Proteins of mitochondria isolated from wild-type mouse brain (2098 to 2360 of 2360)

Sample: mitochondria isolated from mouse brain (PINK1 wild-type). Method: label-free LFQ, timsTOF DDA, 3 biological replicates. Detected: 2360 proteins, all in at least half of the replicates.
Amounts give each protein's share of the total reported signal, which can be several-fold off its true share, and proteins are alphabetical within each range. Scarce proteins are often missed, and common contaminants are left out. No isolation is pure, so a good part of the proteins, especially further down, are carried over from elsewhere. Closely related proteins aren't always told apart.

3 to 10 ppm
Aars2  annotated in: mitochondrion
Abce1  annotated in: cytoplasm and mitochondrion
Abhd3  annotated in: membrane
Acap2  annotated in: endosome membrane and cell membrane
Acsl3  annotated in: mitochondrion and peroxisome
Acss2  annotated in: cytoplasm and cytosol
Acy1  annotated in: cytoplasm
Adcy1  annotated in: membrane and cell membrane
Adhfe1  annotated in: mitochondrion
Adprs  annotated in: nucleus and cytoplasm
Aimp1  annotated in: nucleus and cytoplasm
Aip  annotated in: cytoplasm
Ajm1  annotated in: apical cell membrane and cell projection
Amer2  annotated in: cell membrane
Anln  annotated in: nucleus and cytoplasm
Anp32a  annotated in: nucleus and cytoplasm
Anxa11  annotated in: cytoplasm and melanosome
Aplp2
Arhgap21
Arhgap32  annotated in: postsynaptic density and cell projection
Arpc1b  annotated in: cytoplasm and cytoskeleton
Asap2  annotated in: cytoplasm and Golgi
Atg4b  annotated in: cytoplasm and cytosol
Atp6ap2  annotated in: endoplasmic reticulum and lysosome
Atpaf2  annotated in: mitochondrion
Bag5
Bax  annotated in: mitochondrion and cytoplasm
Blvrb  annotated in: cytoplasm
Bpnt2  annotated in: Golgi
Braf  annotated in: nucleus and cytoplasm
C1qc  annotated in: secreted and cell surface
Cacna1a  annotated in: cell membrane
Cadps2  annotated in: cytoplasmic vesicle membrane and synapse
Capn5
Cbr3  annotated in: cytoplasm
Ccdc136  annotated in: cytoplasmic vesicle and secretory vesicle
Ccdc6  annotated in: cytoplasm and cytoskeleton
Ccdc90b  annotated in: mitochondrion
Ccsap  annotated in: cytoplasm and cytoskeleton
Celf2  annotated in: nucleus and cytoplasm
Cep170  annotated in: cytoplasm and cytoskeleton
Clip1  annotated in: cytoplasm and cytoskeleton
Cnn3
Cplx3  annotated in: synapse and cell membrane
Cpq  annotated in: endoplasmic reticulum and Golgi
Cyth2  annotated in: cell membrane and cytoplasm
Dao  annotated in: peroxisome and cytoplasm
Dcakd
Dglucy  annotated in: mitochondrion
Dnajb1  annotated in: cytoplasm and nucleus
Dnajc7  annotated in: cytoplasm and nucleus
Dner  annotated in: cell membrane
Dock9
Eea1  annotated in: cytoplasm and early endosome membrane
Eif3c  annotated in: cytoplasm
Eif3d  annotated in: cytoplasm
Eif3e  annotated in: cytoplasm and nucleus
Eif3f  annotated in: cytoplasm
Eif4a1  annotated in: cytoplasm and perinuclear region
Eif4g2
Elapor2  annotated in: cell membrane
Elfn2  annotated in: membrane
Emc2  annotated in: endoplasmic reticulum
Enah  annotated in: cytoplasm and cytoskeleton
Epm2aip1  annotated in: endoplasmic reticulum
Erlec1  annotated in: endoplasmic reticulum
Ero1a  annotated in: endoplasmic reticulum and Golgi
Exoc2  annotated in: midbody and midbody ring
Exoc8  annotated in: cytoplasm and perinuclear region
F3  annotated in: membrane
Fam234b  annotated in: membrane and Golgi
Fbxl16
Fbxo41
Fmnl2
Fn3k
Fxr1  annotated in: cytoplasm and cytoplasmic ribonucleoprotein granule
Gadd45gip1  annotated in: mitochondrion and nucleus
Gatd1  annotated in: secreted and early endosome
Gde1  annotated in: cell membrane and cytoplasmic vesicle membrane
Gfm2  annotated in: mitochondrion
Ggct
Gjb6  annotated in: cell membrane and cell junction
Golgb1
Gria4
Grm5  annotated in: cell membrane
Grm7  annotated in: cell membrane
Grsf1  annotated in: mitochondrion
Hddc2
Hdhd5
Helz2  annotated in: cytoplasm
Hm13  annotated in: endoplasmic reticulum and membrane
Hnrnpa1  annotated in: nucleus and cytoplasm
Hnrnpl  annotated in: nucleus and nucleoplasm
Htt  annotated in: cytoplasm and nucleus
Iah1
Ilvbl  annotated in: endoplasmic reticulum
Ipo9  annotated in: cytoplasm and nucleus
Isyna1  annotated in: cytoplasm
Itfg1  annotated in: secreted and membrane
Kcnc3  annotated in: cell membrane and presynaptic cell membrane
Kcnd3  annotated in: cell membrane and sarcolemma
Kcnq2
Lman1  annotated in: endoplasmic reticulum and Golgi
Lnpep  annotated in: cell membrane and endomembrane system
Lpcat4  annotated in: endoplasmic reticulum
Lsm12  annotated in: cytoplasm
Map7d1  annotated in: cytoplasm and cytoskeleton
Mark3  annotated in: cell membrane and cell projection
Mat2a
Mat2b
Mavs  annotated in: mitochondrion and peroxisome
Mesd  annotated in: endoplasmic reticulum
Mindy2
Mix23
Mpp1  annotated in: cell membrane and cell projection
Mrpl13  annotated in: mitochondrion
Mrpl16  annotated in: mitochondrion
Mrpl3  annotated in: mitochondrion
Mrps11  annotated in: mitochondrion
Mrps16  annotated in: mitochondrion
Mrps18b  annotated in: mitochondrion
Mrps33  annotated in: mitochondrion
Msi2  annotated in: cytoplasm
Mt1
Mtor  annotated in: lysosome and endoplasmic reticulum
Nacad  annotated in: cytoplasm and nucleus
Naga  annotated in: lysosome
Nans  annotated in: cytoplasm
Necab2  annotated in: cytoplasm and cell projection
Nisch  annotated in: cell membrane and cytoplasm
Nmt1  annotated in: cytoplasm and cytosol
Nploc4  annotated in: cytoplasm and cytosol
Nsg1  annotated in: membrane and Golgi
Pak3  annotated in: cytoplasm
Pakap  annotated in: apical cell membrane
Pcyt2
Pdpk1  annotated in: cytoplasm and nucleus
Pex19  annotated in: cytoplasm and peroxisome
Pgrmc2  annotated in: membrane and nucleus
Phaf1  annotated in: cytoplasm and preautophagosomal structure
Pisd  annotated in: mitochondrion and cytoplasm
Pkia
Plch2
Plcl2  annotated in: cytoplasm
Plekhb1
Pmch  annotated in: secreted
Pmm1  annotated in: cytoplasm
Ppm1f
Ppp1r14a  annotated in: cytoplasm
Ppp1r21  annotated in: early endosome
Ppp2r5a  annotated in: cytoplasm and nucleus
Ppp2r5c  annotated in: nucleus and chromosome
Prkaa1  annotated in: cytoplasm and nucleus
Prkab2
Prmt5  annotated in: cytoplasm and nucleus
Prom1  annotated in: apical cell membrane and cell projection
Prps1l1
Prrt1  annotated in: cell membrane and synapse
Prune1  annotated in: cytoplasm and nucleus
Prune2  annotated in: cytoplasm
Psmb7  annotated in: cytoplasm and nucleus
Psmd3
Psmd6
Ptdss1  annotated in: endoplasmic reticulum
Ptgr2  annotated in: cytoplasm
Ptma  annotated in: nucleus
Ptp4a1/Ptp4a2  annotated in: cell membrane and early endosome
Q91V76, Ester hydrolase C11orf54 homolog  annotated in: nucleus and cytoplasm
Q9CRC3, UPF0235 protein C15orf40 homolog
Qki  annotated in: cytoplasm and nucleus
Rab12  annotated in: recycling endosome membrane and lysosome
Rab39b  annotated in: cell membrane and cytoplasmic vesicle membrane
Rabggta
Rars1  annotated in: cytoplasm and cytosol
Rdh11  annotated in: endoplasmic reticulum
Rdh13  annotated in: mitochondrion
Reep2  annotated in: membrane
Rell2  annotated in: cell membrane
Rgs17  annotated in: membrane and synapse
Rmnd1  annotated in: mitochondrion
Rnf14  annotated in: cytoplasm and nucleus
Rps10  annotated in: cytoplasm and nucleus
S1pr1  annotated in: cell membrane and endosome
Sar1b  annotated in: endoplasmic reticulum and Golgi
Scg3  annotated in: cytoplasmic vesicle and secretory vesicle
Scrg1  annotated in: secreted
Scrn3
Sdcbp  annotated in: cell junction and focal adhesion
Sdhd  annotated in: mitochondrion
Sec13  annotated in: cytoplasmic vesicle and copii-coated vesicle membrane
Selenom  annotated in: cytoplasm and perinuclear region
Sh3glb1  annotated in: cytoplasm and Golgi
Sh3kbp1  annotated in: cytoplasm and cytoskeleton
Shisa6  annotated in: postsynaptic density membrane
Shisa7  annotated in: postsynaptic density membrane
Sik3  annotated in: cytoplasm
Sipa1l1  annotated in: cytoplasm and cytoskeleton
Slc12a6  annotated in: cell membrane and basolateral cell membrane
Slc24a2  annotated in: cell membrane
Slc25a44  annotated in: mitochondrion
Slc38a3  annotated in: cell membrane and basolateral cell membrane
Slc7a10  annotated in: cell membrane
Slc9a6  annotated in: endosome membrane and recycling endosome membrane
Slk  annotated in: cytoplasm
Smap2  annotated in: cytoplasm
Smpd3  annotated in: Golgi and cell membrane
Sms
Sorcs2  annotated in: cell membrane and cell projection
Spred1  annotated in: cell membrane and membrane
Srp14  annotated in: cytoplasm
Ssr1  annotated in: endoplasmic reticulum
Stx6  annotated in: Golgi and recycling endosome membrane
Surf1  annotated in: mitochondrion
Syt3  annotated in: cell membrane and cytoplasmic vesicle
Tacc1  annotated in: cytoplasm and nucleus
Tgm7
Them6  annotated in: secreted
Tmed9  annotated in: endoplasmic reticulum and Golgi
Tmem106b  annotated in: late endosome membrane and lysosome
Tmem126b  annotated in: mitochondrion
Tmt1a
Tmx1  annotated in: endoplasmic reticulum and mitochondrion
Tnik  annotated in: nucleus and cytoplasm
Trappc3  annotated in: Golgi and endoplasmic reticulum
Trappc4  annotated in: postsynaptic cell membrane and Golgi
Trmu  annotated in: mitochondrion
Trpv2  annotated in: cell membrane and cytoplasm
Tsg101  annotated in: cytoplasm and early endosome membrane
Tspan9  annotated in: membrane
Txndc12  annotated in: endoplasmic reticulum
Uba6
Ube2j1  annotated in: endoplasmic reticulum
Usp46
Vamp7  annotated in: cytoplasmic vesicle and secretory vesicle membrane
Vps28  annotated in: cell membrane and late endosome membrane
Vti1a  annotated in: Golgi
Washc2  annotated in: early endosome membrane and cell membrane
Wdr44  annotated in: cytoplasm and cytosol
Wfs1  annotated in: endoplasmic reticulum and cytoplasmic vesicle
Xkr4  annotated in: cell membrane
Xpo1  annotated in: cytoplasm and nucleus
Ybx1  annotated in: cytoplasm and nucleus
Zyx  annotated in: cytoplasm and cytoskeleton

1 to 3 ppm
Adcyap1r1  annotated in: cell membrane
Coro7  annotated in: Golgi and cytoplasmic vesicle
Diaph1  annotated in: cell membrane and cell projection
Ears2  annotated in: mitochondrion
Eif3m  annotated in: cytoplasm
Fastkd2  annotated in: mitochondrion
Gpld1  annotated in: secreted
Gsto1  annotated in: cytoplasm and cytosol
Itga6  annotated in: cell membrane
Itgam  annotated in: cell membrane and membrane raft
Mia3  annotated in: endoplasmic reticulum
Mrpl53  annotated in: mitochondrion
Prrc2c  annotated in: cytoplasm and stress granule
Rap2c  annotated in: cytoplasm and recycling endosome membrane
Scn1a  annotated in: cell membrane
Slc24a4  annotated in: cell membrane and cytoplasm
Srpk2  annotated in: cytoplasm and nucleus
Trmt10c  annotated in: mitochondrion
Tsn  annotated in: cytoplasm and nucleus

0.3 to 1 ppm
Snrpa  annotated in: nucleus